Metabolites in hearts of 26-month-old untreated C57BL/6 mice

Whole hearts were taken from untreated old (26-month-old) C57BL/6 mice, which served as the aged controls in a study of two drugs aimed at mitochondria. Hearts were flushed with saline, cut into pieces and snap-frozen. A targeted panel of polar metabolites was then measured by HILIC liquid chromatography with triple-quadrupole mass spectrometry.

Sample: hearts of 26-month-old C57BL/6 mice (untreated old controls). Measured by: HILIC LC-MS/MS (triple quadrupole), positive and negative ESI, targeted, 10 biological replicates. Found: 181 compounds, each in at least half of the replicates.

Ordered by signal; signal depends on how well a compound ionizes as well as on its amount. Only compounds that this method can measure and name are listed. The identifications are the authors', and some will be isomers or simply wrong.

• Malic acid
• Creatine
• Hexose phosphate
• Hypoxanthine
• Glycerophosphocholine
• Ribose 5-phosphate
• AMP
• Inosine
• Glutamic acid
• Glutamine
• Carnitine
• Glyceraldehyde 3-phosphate
• Ribulose 5-phosphate
• Dihydroxyacetone phosphate
• Lactic acid
• Xanthine
• CAR 2:0
• Choline
• Taurine
• Betaine
• Succinylcarnitine
• Fumaric acid
• Adenosine
• Arginine
• IMP
• Nicotinamide
• UDP-N-acetylglucosamine
• Histidine
• Erythronic acid
• Threonic acid
• Alanine
• S-Adenosylmethionine
• FAD
• Sedoheptulose 7-phosphate
• Lysine
• Pantothenic acid
• 2-Hydroxyglutaric acid
• Thiamine
• Adenine
• Glutathione disulfide
• Phenylalanine
• Erythrose 4-phosphate
• GMP
• Aspartic acid
• Phosphoethanolamine
• 2-Phosphoglyceric acid or 3-Phosphoglyceric acid
• ADP
• Hydroxyproline
• Serine
• Linoleic acid
• Citrulline
• N6,N6,N6-Trimethyllysine
• Uracil
• Fructose bisphosphate
• Leucine or Norleucine
• Carnosine
• N-Acetylneuraminic acid
• 3-Hydroxybutyric acid
• Threonine
• Xylonic acid
• Guanosine
• Epinephrine
• Inositol
• Histamine
• Cytidine
• Valine
• Methionine sulfoxide
• Riboflavin
• Anserine
• 2-Hydroxybutyric acid
• Glucose
• S-Adenosylhomocysteine
• Allantoin
• Pseudouridine
• 1-Methylnicotinamide
• Palmitic acid
• 6-Phosphogluconic acid
• Cholesteryl sulfate
• Asymmetric dimethylarginine or Symmetric dimethylarginine
• 2-Aminoisobutyric acid
• 1-Methylhistidine or 3-Methylhistidine
• Malondialdehyde
• UMP
• Uric acid
• Sorbitol
• Creatinine
• Thiamine pyrophosphate
• UDP-Glucose
• ATP
• Ornithine
• Isoleucine or allo-Isoleucine
• Uridine
• Asparagine
• Betaine aldehyde
• Tryptophan
• Deoxycarnitine
• Trigonelline
• Argininosuccinic acid
• N-Acetylalanine
• Orotic acid
• Arachidonic acid
• Tyrosine
• Glycerol 3-phosphate
• Proline
• Xanthosine
• Homoarginine
• N-Acetylaspartylglutamic acid
• Arabitol or Xylitol
• 1-Methyladenosine
• Hypotaurine
• Glutarylcarnitine
• Taurocyamine
• Linolenic acid
• Mevalonic acid
• NAD+
• Glutathione
• Aminolevulinic acid
• CDP
• Methylmalonic acid
• Mannose
• Pipecolic acid
• Pyroglutamic acid
• Phosphocreatine
• Mannitol
• 3-Hydroxyisovaleric acid
• Glycine
• N-Acetylglycine
• CMP
• NADH
• Isovalerylcarnitine
• Ethylmalonic acid
• Guanine
• 5'-Methylthioadenosine
• Pyridoxal 5'-phosphate
• Indoxyl sulfate
• Pyridoxamine
• Methionine
• Glycylproline
• Putrescine
• Methylguanidine
• NADPH
• Cystine
• Deoxycytidine
• Isobutyrylglycine
• Tetrahydrobiopterin
• Glyceric acid
• Indole-3-lactic acid
• Homocitrulline
• beta-Alanine
• N6-Acetyllysine
• 1-Methylhistamine
• Phosphotyrosine
• Deoxyguanosine
• Guanidoacetic acid
• Dimethylglycine
• Glucuronic acid
• Phosphoadenosine phosphosulfate
• 5-Aminovaleric acid
• Ethanolamine
• gamma-Aminobutyric acid
• GTP
• N-Acetylmethionine
• N-Acetylglutamine
• N-Formylmethionine
• Thymine
• Indole-3-carboxylic acid
• Adenylosuccinic acid
• Isovalerylglycine
• N-Carbamoyl-beta-alanine
• Cystathionine
• 6-Methyladenosine
• 7-Methylguanine
• CTP
• cAMP
• dCMP
• NADP+
• 5-Methylcytidine
• Kynurenine
• Pyruvic acid
• Serotonin
• N2,N2-Dimethylguanosine

Malic acid and creatine give the highest signals, and carnitine, taurine and acetylcarnitine (CAR 2:0) are also prominent, which fits heart muscle's reliance on fatty-acid oxidation and the creatine energy shuttle. AMP, inosine, hypoxanthine and xanthine rank far above ATP and phosphocreatine, which is typical when high-energy phosphates break down in the interval between death and freezing.